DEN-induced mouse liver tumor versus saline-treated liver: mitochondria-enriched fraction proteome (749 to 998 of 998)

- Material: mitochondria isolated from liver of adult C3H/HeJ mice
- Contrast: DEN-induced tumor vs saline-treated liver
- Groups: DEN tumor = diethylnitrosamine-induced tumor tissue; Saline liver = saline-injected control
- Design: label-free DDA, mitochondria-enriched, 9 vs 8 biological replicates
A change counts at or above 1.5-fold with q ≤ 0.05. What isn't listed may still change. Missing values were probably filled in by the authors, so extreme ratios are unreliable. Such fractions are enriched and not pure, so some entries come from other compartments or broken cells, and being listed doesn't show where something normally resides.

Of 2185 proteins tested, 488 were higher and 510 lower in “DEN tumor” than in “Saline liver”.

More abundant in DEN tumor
gene name	name	factor	same direction in	q
Lman2	Vesicular integral-membrane protein VIP36	1.8x	9/9	1e-05
Rab7a	Ras-related protein Rab-7a	1.8x	9/9	0.003
Iba57	Iron-sulfur cluster assembly factor IBA57, mitochondrial	1.8x	9/9	0.0003
Rpl18	Large ribosomal subunit protein eL18	1.8x	9/9	0.007
Slc25a12	Electrogenic aspartate/glutamate antiporter SLC25A12, mitochondrial	1.8x	9/9	0.0001
Timm50	Mitochondrial import inner membrane translocase subunit TIM50	1.8x	9/9	0.0001
Fdx2	Ferredoxin-2, mitochondrial	1.8x	7/9	0.03
Rps27	Small ribosomal subunit protein eS27	1.8x	9/9	4e-06
Acbd3	Golgi resident protein GCP60	1.8x	9/9	0.004
Idh2	Isocitrate dehydrogenase [NADP], mitochondrial	1.8x	9/9	9e-05
Tars2	Threonine--tRNA ligase, mitochondrial	1.8x	9/9	0.002
RTRAF	RNA transcription, translation and transport factor protein	1.8x	8/9	0.02
Clu	Clusterin	1.8x	9/9	0.03
Ganab	Neutral alpha-glucosidase AB	1.8x	8/9	0.01
Smoc1	SPARC-related modular calcium-binding protein 1	1.7x	8/9	0.02
Rpl27a	Large ribosomal subunit protein uL15	1.7x	9/9	9e-05
Plin2	Perilipin-2	1.7x	9/9	0.02
Nlrx1	NLR family member X1	1.7x	9/9	0.0005
Acadl	Long-chain specific acyl-CoA dehydrogenase, mitochondrial	1.7x	9/9	0.0006
Cnpy4	Protein canopy homolog 4	1.7x	9/9	0.02
Atp2a2	Sarcoplasmic/endoplasmic reticulum calcium ATPase 2	1.7x	9/9	0.0003
Erlec1	Endoplasmic reticulum lectin 1	1.7x	9/9	0.01
Plg	Plasminogen	1.7x	9/9	0.001
Snd1	Staphylococcal nuclease domain-containing protein 1	1.7x	9/9	0.006
Calr	Calreticulin	1.7x	9/9	9e-06
Vars2	Valine--tRNA ligase, mitochondrial	1.7x	9/9	0.001
Mrps21	Small ribosomal subunit protein bS21m	1.7x	8/9	0.01
Ndst1	Bifunctional heparan sulfate N-deacetylase/N-sulfotransferase 1	1.7x	9/9	0.01
Rps28	Small ribosomal subunit protein eS28	1.7x	8/9	0.03
Ociad2	OCIA domain-containing protein 2	1.7x	8/9	0.005
Mydgf	Myeloid-derived growth factor	1.7x	9/9	0.002
Tfr2	Transferrin receptor protein 2	1.7x	7/9	0.03
Cyp2a12	Cytochrome P450 2A12	1.7x	9/9	8e-05
Mecr	Enoyl-[acyl-carrier-protein] reductase, mitochondrial	1.7x	8/9	0.001
Sfxn1	Sideroflexin-1	1.7x	9/9	2e-05
Hsd17b12	Very-long-chain 3-oxoacyl-CoA reductase	1.7x	9/9	0.0005
Dpm1	Dolichol-phosphate mannosyltransferase subunit 1	1.7x	9/9	0.005
Pnpt1	Polyribonucleotide nucleotidyltransferase 1, mitochondrial	1.7x	9/9	4e-05
C8g	Complement component C8 gamma chain	1.7x	9/9	0.0001
Ilvbl	2-hydroxyacyl-CoA lyase 2	1.7x	9/9	0.02
Sec62	Translocation protein SEC62	1.7x	9/9	0.03
Sptlc2	Serine palmitoyltransferase 2	1.7x	9/9	0.04
Adpgk	ADP-dependent glucokinase	1.6x	9/9	0.01
Rpl35a	Large ribosomal subunit protein eL33	1.6x	9/9	0.0003
Qrsl1	Glutamyl-tRNA(Gln) amidotransferase subunit A, mitochondrial	1.6x	9/9	0.02
Trmt10c	tRNA methyltransferase 10 homolog C	1.6x	9/9	0.03
Rps10	Small ribosomal subunit protein eS10	1.6x	8/9	0.0007
Ogdh	2-oxoglutarate dehydrogenase complex component E1	1.6x	9/9	1e-05
Afg3l1	Mitochondrial inner membrane m-AAA protease component AFG3L1	1.6x	9/9	0.003
Proc	Vitamin K-dependent protein C	1.6x	9/9	0.0001
Rpl4	Large ribosomal subunit protein uL4	1.6x	9/9	0.005
Coa3	Cytochrome c oxidase assembly factor 3 homolog, mitochondrial	1.6x	9/9	0.0009
Dcakd	Dephospho-CoA kinase domain-containing protein	1.6x	9/9	0.0003
Drg1	Developmentally-regulated GTP-binding protein 1	1.6x	9/9	0.002
Mrpl39	Large ribosomal subunit protein mL39	1.6x	9/9	0.0007
Timm17b	Mitochondrial import inner membrane translocase subunit Tim17-B	1.6x	9/9	0.002
Tmed10	Transmembrane emp24 domain-containing protein 10	1.6x	9/9	0.0001
Selenof	Selenoprotein F	1.6x	9/9	0.02
Rab14	Ras-related protein Rab-14	1.6x	9/9	0.03
Gpam	Glycerol-3-phosphate acyltransferase 1, mitochondrial	1.6x	9/9	0.0002
Mtpap	Poly(A) RNA polymerase, mitochondrial	1.6x	8/9	0.04
Cnpy2	Protein canopy homolog 2	1.6x	8/9	0.004
Yme1l1	ATP-dependent zinc metalloprotease YME1L1	1.6x	9/9	0.002
Mrpl53	Large ribosomal subunit protein mL53	1.6x	9/9	0.003
Mrpl21	Large ribosomal subunit protein bL21m	1.6x	9/9	0.008
Rps2	Small ribosomal subunit protein uS5	1.6x	9/9	6e-05
Fndc3a	Fibronectin type-III domain-containing protein 3A	1.6x	9/9	0.0004
Rps7	Small ribosomal subunit protein eS7	1.6x	9/9	0.01
Nudt8	Mitochondrial coenzyme A diphosphatase NUDT8	1.6x	9/9	0.004
Echdc2	Enoyl-CoA hydratase domain-containing protein 2, mitochondrial	1.6x	9/9	0.0003
Rps15	Small ribosomal subunit protein uS19	1.6x	8/9	0.03
Sdr39u1	Epimerase family protein SDR39U1	1.6x	8/9	0.006
Got1	Aspartate aminotransferase, cytoplasmic	1.6x	9/9	0.006
Lclat1	Lysocardiolipin acyltransferase 1	1.6x	9/9	0.01
Ttr	Transthyretin	1.6x	9/9	0.003
Rpn1	Dolichyl-diphosphooligosaccharide--protein glycosyltransferase subunit 1	1.6x	9/9	2e-05
Cox11	Cytochrome c oxidase assembly protein COX11, mitochondrial	1.6x	9/9	0.01
Timm10b	Mitochondrial import inner membrane translocase subunit Tim10 B	1.6x	9/9	0.001
Ybx1	Y-box-binding protein 1	1.6x	9/9	0.006
Mrpl49	Large ribosomal subunit protein mL49	1.6x	9/9	0.0008
Chchd5	Coiled-coil-helix-coiled-coil-helix domain-containing protein 5	1.6x	9/9	0.01
Etf1	Eukaryotic peptide chain release factor subunit 1	1.6x	9/9	0.008
Rpsa	Small ribosomal subunit protein uS2	1.6x	9/9	0.0003
Hax1	HCLS1-associated protein X-1	1.6x	9/9	0.003
Rps8	Small ribosomal subunit protein eS8	1.6x	9/9	0.0004
Nln	Neurolysin, mitochondrial	1.6x	9/9	0.002
Rps9	Small ribosomal subunit protein uS4	1.6x	9/9	0.0002
Tmed5	Transmembrane emp24 domain-containing protein 5	1.6x	9/9	0.005
Tfb1m	Dimethyladenosine transferase 1, mitochondrial	1.6x	8/9	0.01
Anxa2	Annexin A2	1.6x	8/9	0.01
Sumf1	Formylglycine-generating enzyme	1.6x	7/9	0.02
Sec61a1	Protein transport protein Sec61 subunit alpha isoform 1	1.6x	9/9	0.02
Agk	Acylglycerol kinase, mitochondrial	1.6x	8/9	0.008
Zmpste24	CAAX prenyl protease 1 homolog	1.6x	9/9	0.007
Rps18	Small ribosomal subunit protein uS13	1.5x	9/9	0.0001
Apoe	Apolipoprotein E	1.5x	9/9	0.001
Chid1	Chitinase domain-containing protein 1	1.5x	9/9	0.04
Rpl12	Large ribosomal subunit protein uL11	1.5x	8/9	0.002
Aadac	Arylacetamide deacetylase	1.5x	9/9	0.001
Fau	Ubiquitin-like FUBI-ribosomal protein eS30 fusion protein	1.5x	9/9	0.02
Nfu1	NFU1 iron-sulfur cluster scaffold homolog, mitochondrial	1.5x	8/9	0.03
Mrps7	Small ribosomal subunit protein uS7m	1.5x	9/9	0.02
Ddx1	ATP-dependent RNA helicase DDX1	1.5x	9/9	0.009
Prxl2a	Peroxiredoxin-like 2A	1.5x	9/9	0.005
Cst3	Cystatin-C	1.5x	8/9	0.02
Xpnpep3	Xaa-Pro aminopeptidase 3	1.5x	8/9	0.05
Rpl10	Large ribosomal subunit protein uL16	1.5x	9/9	0.0006
Hspd1	60 kDa heat shock protein, mitochondrial	1.5x	9/9	0.0005
Hacd3	Very-long-chain (3R)-3-hydroxyacyl-CoA dehydratase 3	1.5x	8/9	0.02
Rack1	Small ribosomal subunit protein RACK1	1.5x	9/9	0.0005
Rpl34	Large ribosomal subunit protein eL34	1.5x	9/9	0.001
Rps6	Small ribosomal subunit protein eS6	1.5x	9/9	0.0007
Cisd3	CDGSH iron-sulfur domain-containing protein 3, mitochondrial	1.5x	8/9	0.008
Dnajc19	Mitochondrial import inner membrane translocase subunit TIM14	1.5x	9/9	0.01

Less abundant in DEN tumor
gene	name	factor	same direction in	q
Coro1b	Coronin-1B	1.9x	9/9	0.001
Ctsh	Pro-cathepsin H	1.9x	9/9	0.0007
Ces1f	Carboxylesterase 1F	1.9x	8/9	0.0009
Dmd	Dystrophin	1.9x	8/9	0.009
Eif3a	Eukaryotic translation initiation factor 3 subunit A	1.9x	8/9	0.04
Eif4b	Eukaryotic translation initiation factor 4B	1.9x	9/9	0.03
Arg1	Arginase-1	1.9x	9/9	0.0004
Esd	S-formylglutathione hydrolase	1.9x	9/9	0.0005
Ftcd	Formimidoyltransferase-cyclodeaminase	1.9x	8/9	0.001
Psap	Prosaposin	1.9x	9/9	7e-05
Abcc3	ATP-binding cassette sub-family C member 3	1.9x	9/9	0.0007
Wasf2	Actin-binding protein WASF2	1.9x	8/9	0.02
Lasp1	LIM and SH3 domain protein 1	1.9x	9/9	0.009
Txn	Thioredoxin	1.9x	9/9	0.004
Acp2	Lysosomal acid phosphatase	1.9x	9/9	0.001
Ifi30	Gamma-interferon-inducible lysosomal thiol reductase	1.9x	9/9	0.001
Ces1d	Carboxylesterase 1D	1.8x	8/9	0.006
Nhlrc3	NHL repeat-containing protein 3	1.8x	9/9	0.009
Dnaja1	DnaJ homolog subfamily A member 1	1.8x	9/9	0.0001
Rap1a	Ras-related protein Rap-1A	1.8x	9/9	0.002
Psma3	Proteasome subunit alpha type-3	1.8x	9/9	0.002
Cnbp	CCHC-type zinc finger nucleic acid binding protein	1.8x	9/9	0.02
Hsd3b3	3 beta-hydroxysteroid dehydrogenase/Delta 5-->4-isomerase type 3	1.8x	8/9	0.004
Aco1	Cytoplasmic aconitate hydratase	1.8x	8/9	0.002
Ugt2a3	UDP-glucuronosyltransferase 2A3	1.8x	9/9	0.0003
Cryz	Quinone oxidoreductase	1.8x	9/9	0.0003
Slc3a2	Amino acid transporter heavy chain SLC3A2	1.8x	8/9	0.008
Acbd5	Acyl-CoA-binding domain-containing protein 5	1.8x	8/9	0.004
Dhtkd1	2-oxoadipate dehydrogenase complex component E1	1.8x	9/9	0.0002
Fasn	Fatty acid synthase	1.8x	9/9	0.0005
Tex264	Testis-expressed protein 264 homolog	1.8x	8/9	0.02
Ctsz	Cathepsin Z	1.8x	9/9	0.001
Ces2a	Pyrethroid hydrolase Ces2a	1.8x	9/9	0.0003
Pacsin3	Protein kinase C and casein kinase II substrate protein 3	1.8x	8/9	0.03
Jup	Junction plakoglobin	1.8x	9/9	0.0003
Npc1	NPC intracellular cholesterol transporter 1	1.8x	9/9	0.002
Pnpla8	Calcium-independent phospholipase A2-gamma	1.8x	8/9	0.002
Decr2	Peroxisomal 2,4-dienoyl-CoA reductase [(3E)-enoyl-CoA-producing]	1.8x	9/9	1e-05
Taok3	Serine/threonine-protein kinase TAO3	1.8x	9/9	0.003
Ndufa7	NADH dehydrogenase [ubiquinone] 1 alpha subcomplex subunit 7	1.8x	9/9	0.0002
Ctsa	Lysosomal protective protein	1.8x	9/9	1e-05
Uox	Uricase	1.8x	9/9	4e-06
Q91V76	Ester hydrolase C11orf54 homolog	1.8x	8/9	0.01
Myo1d	Unconventional myosin-Id	1.8x	9/9	0.006
Eif4e	Eukaryotic translation initiation factor 4E	1.7x	8/9	0.02
Cyp2d11	Cytochrome P450 2D11	1.7x	9/9	0.0006
Sardh	Sarcosine dehydrogenase, mitochondrial	1.7x	9/9	7e-05
Qdpr	Dihydropteridine reductase	1.7x	9/9	9e-05
Tpp1	Tripeptidyl-peptidase 1	1.7x	8/9	0.01
Tns2	Tensin-2	1.7x	9/9	8e-05
Slc25a42	Mitochondrial coenzyme A transporter SLC25A42	1.7x	8/9	0.009
Sel1l	Protein sel-1 homolog 1	1.7x	9/9	0.002
Dmgdh	Dimethylglycine dehydrogenase, mitochondrial	1.7x	9/9	0.0004
Ctsd	Cathepsin D	1.7x	8/9	0.002
Cask	Peripheral plasma membrane protein CASK	1.7x	9/9	0.03
Nme6	Nucleoside diphosphate kinase 6	1.7x	9/9	0.008
Hras	GTPase HRas	1.7x	9/9	0.007
Coasy	Bifunctional coenzyme A synthase	1.7x	9/9	3e-05
Grn	Progranulin	1.7x	8/9	0.007
Pdk1	[Pyruvate dehydrogenase (acetyl-transferring)] kinase isozyme 1, mitochondrial	1.7x	7/9	0.03
Wdr1	WD repeat-containing protein 1	1.7x	9/9	0.001
Gusb	Beta-glucuronidase	1.7x	9/9	0.009
Adhfe1	Hydroxyacid-oxoacid transhydrogenase, mitochondrial	1.7x	9/9	0.0009
Gstm1	Glutathione S-transferase Mu 1	1.7x	9/9	0.0006
Efr3a	Protein EFR3 homolog A	1.7x	7/9	0.03
Eps8l2	Epidermal growth factor receptor kinase substrate 8-like protein 2	1.7x	9/9	0.009
Eif3l	Eukaryotic translation initiation factor 3 subunit L	1.7x	8/9	0.03
Ywhaq	14-3-3 protein theta	1.7x	9/9	0.002
Rdh7	Retinol dehydrogenase 7	1.7x	9/9	0.0002
Ephx1	Epoxide hydrolase 1	1.7x	9/9	0.0005
Lin7c	Protein lin-7 homolog C	1.7x	9/9	0.002
Hsd17b4	Peroxisomal multifunctional enzyme type 2	1.7x	9/9	2e-05
Akr1c13	Aldo-keto reductase family 1 member C13	1.7x	8/9	0.006
Agpat2	1-acyl-sn-glycerol-3-phosphate acyltransferase beta	1.7x	8/9	0.004
Pgm1	Phosphoglucomutase-1	1.7x	9/9	0.006
Akr1a1	Aldo-keto reductase family 1 member A1	1.7x	8/9	0.01
Hpn	Serine protease hepsin	1.7x	8/9	0.01
Agxt	Alanine--glyoxylate aminotransferase	1.7x	8/9	0.004
Actb	Actin, cytoplasmic 1	1.7x	8/9	0.002
Lyn	Tyrosine-protein kinase Lyn	1.7x	9/9	0.05
Lonp2	Lon protease homolog 2, peroxisomal	1.7x	9/9	6e-05
Slc27a5	Long-chain fatty acid transport protein 5	1.7x	9/9	5e-06
Arpc1b	Actin-related protein 2/3 complex subunit 1B	1.7x	9/9	0.006
Selenoo	Protein adenylyltransferase SelO, mitochondrial	1.6x	9/9	9e-05
Septin11	Septin-11	1.6x	9/9	0.004
Ddb1	DNA damage-binding protein 1	1.6x	7/9	0.03
Aldob	Fructose-bisphosphate aldolase B	1.6x	9/9	0.0004
Stx4	Syntaxin-4	1.6x	8/9	0.01
Dpp7	Dipeptidyl peptidase 2	1.6x	9/9	0.0001
Itga1	Integrin alpha-1	1.6x	9/9	0.03
Lypla1	Acyl-protein thioesterase 1	1.6x	9/9	0.007
Lima1	LIM domain and actin-binding protein 1	1.6x	9/9	0.005
Pex5	Peroxisomal targeting signal 1 receptor	1.6x	9/9	0.0008
Apoa2	Apolipoprotein A-II	1.6x	8/9	0.05
Gaa	Lysosomal alpha-glucosidase	1.6x	9/9	0.0005
Maoa	Amine oxidase [flavin-containing] A	1.6x	8/9	0.04
Pgk1	Phosphoglycerate kinase 1	1.6x	9/9	0.003
Pex19	Peroxisomal biogenesis factor 19	1.6x	8/9	0.03
Mfn2	Mitofusin-2	1.6x	9/9	0.001
Ctsl	Procathepsin L	1.6x	7/9	0.009
Coq8a	Atypical kinase COQ8A, mitochondrial	1.6x	9/9	0.01
Pcbp2	Poly(rC)-binding protein 2	1.6x	9/9	0.05
Tmem135	Transmembrane protein 135	1.6x	8/9	0.002
Atp2b1	Plasma membrane calcium-transporting ATPase 1	1.6x	9/9	0.02
Abat	4-aminobutyrate aminotransferase, mitochondrial	1.6x	9/9	0.0008
Vwa8	von Willebrand factor A domain-containing protein 8	1.6x	9/9	0.0008
Ldhd	Probable D-lactate dehydrogenase, mitochondrial	1.6x	9/9	0.01
Ndufs5	NADH dehydrogenase [ubiquinone] iron-sulfur protein 5	1.6x	8/9	0.005
Psma6	Proteasome subunit alpha type-6	1.6x	8/9	0.02
Acaa1a	3-ketoacyl-CoA thiolase A, peroxisomal	1.6x	9/9	0.01
Gpt	Alanine aminotransferase 1	1.6x	8/9	0.01
Ndufv3	NADH dehydrogenase [ubiquinone] flavoprotein 3, mitochondrial	1.6x	9/9	0.001
Mettl7b	Methyltransferase-like protein 7B	1.6x	9/9	0.0008
Psma1	Proteasome subunit alpha type-1	1.6x	9/9	0.003
Ndufb8	NADH dehydrogenase [ubiquinone] 1 beta subcomplex subunit 8, mitochondrial	1.6x	9/9	0.0003
Rhob	Rho-related GTP-binding protein RhoB	1.6x	9/9	0.03
Hint2	Adenosine 5'-monophosphoramidase HINT2	1.6x	9/9	0.001
Cd47	Leukocyte surface antigen CD47	1.6x	9/9	0.009
Capza2	F-actin-capping protein subunit alpha-2	1.5x	9/9	0.001
Tuba1c	Tubulin alpha-1C chain	1.5x	9/9	0.004
Fmo5	Flavin-containing monooxygenase 5	1.5x	9/9	0.0004
Btd	Biotinidase	1.5x	8/9	0.04
Ndufb3	NADH dehydrogenase [ubiquinone] 1 beta subcomplex subunit 3	1.5x	9/9	0.0002
Septin7	Septin-7	1.5x	9/9	0.02
Ndufs6	NADH dehydrogenase [ubiquinone] iron-sulfur protein 6, mitochondrial	1.5x	9/9	0.001
Ndufb10	NADH dehydrogenase [ubiquinone] 1 beta subcomplex subunit 10	1.5x	9/9	0.002
Anxa4	Annexin A4	1.5x	7/9	0.03
Actc1	Actin, alpha cardiac muscle 1	1.5x	7/9	0.02
Man2b1	Lysosomal alpha-mannosidase	1.5x	9/9	0.002
Cyp3a25	Cytochrome P450 3A25	1.5x	9/9	0.006
Bpnt1	3'(2'),5'-bisphosphate nucleotidase 1	1.5x	9/9	0.004
Ca14	Carbonic anhydrase 14	1.5x	9/9	0.009
Letmd1	LETM1 domain-containing protein 1	1.5x	9/9	0.02
Ndufa11	NADH dehydrogenase [ubiquinone] 1 alpha subcomplex subunit 11	1.5x	8/9	0.02
L2hgdh	L-2-hydroxyglutarate dehydrogenase, mitochondrial	1.5x	8/9	0.01
Scarb1	Scavenger receptor class B member 1	1.5x	8/9	0.02